**Mus musculus Nek1, Serine/threonine-protein kinase Nek1**

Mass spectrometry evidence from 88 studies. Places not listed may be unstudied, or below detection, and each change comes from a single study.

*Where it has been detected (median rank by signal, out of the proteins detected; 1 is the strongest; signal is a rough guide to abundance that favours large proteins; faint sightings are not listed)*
- mini-oocytes | no. 1500 of 6000 (1 study)
- spermatocytes | no. 1700 of 7000 (1 study)
- dorsal root ganglion | no. 1900 of 7900 (3 studies, 1400 to 2500)
- round spermatids | no. 1900 of 6100 (2 studies, 1700 to 2100)
- reticulocytes | no. 1400 of 2500 (1 study)
- MH22a cells | no. 2400 of 6300 (1 study)
- midbrain | no. 2200 of 5100 (1 study)
- B cells | no. 2700 of 7500 (1 study)
- peripheral nerve | no. 1800 of 2900 (1 study)
- sciatic nerve | no. 2700 of 6400 (5 studies, 1600 to 3800)
- cortical neurons | no. 3400 of 8600 (1 study)
- posterior presomitic mesoderm | no. 3200 of 7400 (1 study)
- anterior presomitic mesoderm | no. 3300 of 7500 (1 study)
- somites | no. 3300 of 7500 (1 study)
- testis | no. 3100 of 6600 (6 studies, 810 to 4600)
- kidney | no. 3500 of 8100 (2 studies, 610 to 6400)
- spermatogonia | no. 3000 of 5900 (2 studies, 2700 to 3300)
- glomeruli | no. 3900 of 9700 (1 study)
- striatum | no. 3400 of 7000 (2 studies, 2900 to 3900)
- full-grown oocytes | no. 2700 of 4200 (1 study)
- lung | no. 3400 of 6300 (2 studies, 1100 to 5700)
- blood progenitor cells | no. 4000 of 8300 (1 study)
- IMG microglial cells | no. 3900 of 7800 (2 studies, 2000 to 5800)
- lung fibroblasts | no. 3800 of 7100 (1 study)
- E0771 cells | no. 3500 of 6000 (1 study)
- Th2 cells | no. 4000 of 7200 (1 study)
- neuroblastoma tumor | no. 4300 of 8200 (2 studies)
- brain | no. 4000 of 6900 (5 studies, 2400 to 4600)
- forebrain | no. 4200 of 7600 (1 study)
- embryo head | no. 4200 of 7400 (1 study)
- lymph node T cells | no. 4200 of 7000 (1 study)
- primary neurons | no. 4900 of 9200 (1 study)
- embryonic stem cells | no. 4400 of 7200 (3 studies, 3200 to 4600)
- astrocytes | no. 4300 of 6800 (2 studies, 3900 to 4700)
- Th17 cells | no. 4200 of 6000 (1 study)
- embryonic fibroblasts | no. 4800 of 7700 (3 studies, 4700 to 5800)
- hippocampal neurons | no. 5000 of 8000 (1 study)
- thymus | no. 5100 of 8000 (1 study)
- ML-1 cells | no. 4900 of 7000 (1 study)
- liver | no. 5000 of 7200 (3 studies, 4400 to 6800)
- retina | no. 5000 of 7300 (1 study)
- T cells | no. 5100 of 7400 (1 study)
- kidney glomerulus | no. 5600 of 8800 (1 study)
- thoracic aorta | no. 5400 of 7900 (1 study)
- thalamus | no. 5800 of 8800 (1 study)

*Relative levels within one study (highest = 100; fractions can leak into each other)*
- dorsal root ganglion 100, sciatic nerve 60, dorsal spinal cord 15, paw skin 12

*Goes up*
- activated vs naive [primary B cells from mouse lymph nodes]: 1.7x (n=3)
- TLR9 ligand added vs none, in wild-type B cells stimulated with anti-IgM and anti-CD40 [splenic CD23+ B cells from mice, purified and stimulated in vitro]: 1.4x (n=4)
- TLR9 ligand added vs none, in Rock1 knockout B cells stimulated with anti-IgM and anti-CD40 [splenic CD23+ B cells from mice, purified and stimulated in vitro]: 1.5x (n=4)
- anti-IgM + anti-CD40 + IL-4 (40 h) vs naive [B cells purified from lymph nodes of adult C57BL/6 mice]: 1.7x (n=3)
- FOXK1 overexpression vs empty vector, both activated with CD3/CD28 for 24 h [primary CD4+ T cells from mice transduced with a Foxk1 vector vs primary CD4+ T cells from mice transduced with an empty vector]: 1.6x (n=4)
- FOXK1 overexpression vs empty vector, both activated with CD3/CD28 for 48 h [primary CD4+ T cells from mice transduced with a Foxk1 vector vs primary CD4+ T cells from mice transduced with an empty vector]: 1.7x (n=4)
- 2iL to serum/LIF for 7 days vs 2iL [mouse E14Tg2a embryonic stem cells]: 1.6x (n=3)
- Ant1 knockout vs wild type [hearts of C57BL/6J mice]: 2.2x (n=3)
- IL-4 vs untreated [cultured primary mouse mast cells]: quantified only in IL-4 (n=4)
- IgE and IL-4 vs untreated [cultured primary mouse mast cells]: quantified only in IgE + IL-4 (n=4)
- 4F mini-oocytes (day 21) vs in vivo fully grown oocytes [oocyte-like cells (mini-oocytes) induced in culture from mouse embryonic stem cells vs fully grown oocytes collected from ovaries of mice]: 4.9x (n=3)
- 8F mini-oocytes (day 21) vs in vivo fully grown oocytes [oocyte-like cells (mini-oocytes) induced in culture from mouse embryonic stem cells vs fully grown oocytes collected from ovaries of mice]: 3.7x (n=3)

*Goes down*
- 4 weeks vs 1 week of age [brain of C57BL/6J mice]: 2.2x (n=9)
- CD3/CD28 activation for 24 h vs non-stimulated, empty vector [primary CD4+ T cells from mice transduced with an empty vector]: 2.2x (n=4)
- CD3/CD28 activation for 48 h vs non-stimulated, empty vector [primary CD4+ T cells from mice transduced with an empty vector]: 2.1x (n=4)
- DSS colitis day 10 vs healthy [decellularized extracellular matrix of colon from mice]: 2x (n=5)
- DSS colitis day 38 vs healthy [decellularized extracellular matrix of colon from mice]: 2.7x (n=5)
- DSS colitis day 80 vs healthy [decellularized extracellular matrix of colon from mice]: 2.2x (n=5)
- wild-type C. rodentium-attached cells (6 dpi) vs uninfected [EpCAM+ colonic epithelial cells sorted from distal colon of C57BL/6 mice]: 1.6x (n=3)
- CRM12 C. rodentium-attached cells (6 dpi) vs uninfected [EpCAM+ colonic epithelial cells sorted from distal colon of C57BL/6 mice]: 1.4x (n=3)
- C. rodentium-attached vs non-attached cells, wild-type infection at 6 dpi [EpCAM+ colonic epithelial cells sorted from distal colon of C57BL/6 mice]: 1.5x (n=3)
- Slc6a6 (TauT) knockout vs wild type [Lin-negative leukemia stem cells sorted from spleens of leukemic mice]: 1.6x (n=5)
- bleomycin vs saline, in Vcan heterozygous mice [lung tissue of mice]: 2.5x (n=3)
- low arginine vs normal arginine medium, both with DMSO [mouse MBEC4 brain microvascular endothelial cells]: 1.8x (n=3)
- low arginine vs normal arginine medium, both with GCN2iB [mouse MBEC4 brain microvascular endothelial cells]: 1.6x (n=3)
- postnatal day 15 vs day 10 [oocytes isolated from mouse ovaries]: 3.1x (n=6)
- 4 weeks vs 1 week of age [spleen of C57BL/6J mice]: 1.5x (n=10)

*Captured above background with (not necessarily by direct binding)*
- astrocyte TurboID pull-down vs tdTomato control pull-down, both LPS-injected [streptavidin pull-downs of biotinylated proteins from cortex of adult mice with astrocyte-specific AAV expression]: quantified only in TurboID LPS (n=3)
- anti-RBM5 mouse antibody pull-down vs no-antibody control, wild type [brain tissue of wild-type and R6/2 Huntington's disease model mice, co-immunoprecipitation]: quantified only in WT RBM5 mouse Ab (n=4)
- anti-RBM5 mouse antibody pull-down vs no-antibody control, R6/2 model [brain tissue of wild-type and R6/2 Huntington's disease model mice, co-immunoprecipitation]: quantified only in HD RBM5 mouse Ab (n=4)
- wild-type bait pull-down vs control pull-down [affinity pull-downs from cultured mouse cells]: quantified only in wild-type bait (n=3)
- R3 peptide pull-down vs A3 control peptide pull-down [pull-downs with biotinylated peptides from sciatic nerve axoplasm of mice]: quantified only in R3 peptide (n=3)

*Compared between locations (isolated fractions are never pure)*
- cTECs vs mTECs [Mus musculus]: 1.3x higher (n=3)
- dorsal spinal cord vs dorsal root ganglia [Mus musculus]: 6.6x lower (n=6)

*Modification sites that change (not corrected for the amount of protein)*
- S618 phosphorylation (P51954): dexamethasone vs untreated, both insulin-stimulated [mouse 3T3-L1 adipocytes differentiated in culture]: 3.3x lower (n=4)
- S618 phosphorylation (P51954): TNF vs untreated, both insulin-stimulated [mouse 3T3-L1 adipocytes differentiated in culture]: 1.5x higher (n=4)
- S820 phosphorylation (P51954): 450 mOsm/l medium vs 350 mOsm/l control, both at 37 °C [quiescent primary lung fibroblasts from mice, grown to confluence in culture]: 1.5x higher (n=2)
- S825 phosphorylation (P51954): 4OHT induction of cRAF-ErT2 (2 h) vs non-induced, both with DMSO [Erk1-knockout, Erk2-null mouse embryonic stem cells expressing analogue-sensitive Erk2 Q103A and inducible cRAF-ErT2]: 2x higher (n=3)
- S953 phosphorylation (P51954): insulin (100 nM, 10 min) vs no insulin, in dexamethasone-treated cells [mouse 3T3-L1 adipocytes differentiated in culture]: 2.5x higher (n=4)
- S953 phosphorylation (P51954): HBSS starvation (1 h) vs fed DMEM, in ULK1-re-expressing cells [ULK1/ULK2 double knockout mouse embryonic fibroblasts]: 2.1x higher (n=5)
- S953 phosphorylation (P51954): etoposide (0.5 µM, 4 h) vs untreated [mouse embryonic stem cells grown in SILAC medium]: 1.5x lower (n=2)
- S964 phosphorylation (P51954): 30 min of epiblast-like cell induction vs untreated [mouse embryonic stem cells (E14TG2a) differentiated towards epiblast-like cells]: 3.4x higher (n=4)
- S997 phosphorylation (P51954): JAK2 V617F vs wild-type JAK2, both untreated [mouse Ba/F3 pro-B cells expressing JAK2]: 1.8x lower (n=4)
- S997 phosphorylation (P51954): Fgfr2 lacking exon 18 fused to Bicc1 vs full-length Fgfr2 fused to Bicc1 [mouse NMuMG mammary epithelial cells stably expressing the indicated construct]: 1.5x lower (n=3)
- S997 phosphorylation (P51954): low dose SKF vs vehicle [striatum of mice]: 2.1x lower (n=4)
- T817 phosphorylation (P51954): 450 mOsm/l medium vs 350 mOsm/l control, both at 37 °C [quiescent primary lung fibroblasts from mice, grown to confluence in culture]: 2.3x higher (n=2)